== yszB, UPF0735 ACT domain-containing protein YszB in Bacillus subtilis ==

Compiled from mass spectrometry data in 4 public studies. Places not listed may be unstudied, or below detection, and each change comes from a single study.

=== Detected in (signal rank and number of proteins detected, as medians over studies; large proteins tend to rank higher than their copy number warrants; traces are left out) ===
  cultured cells; rank 1100 of 1800 (3 studies, 780 to 1200)
  pellicle biofilm; rank 1500 of 2500 (1 study)

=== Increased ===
  pellicle biofilm of Bacillus subtilis NCIB 3610; 32 h vs 8 h of biofilm growth: 1.5× (n=3)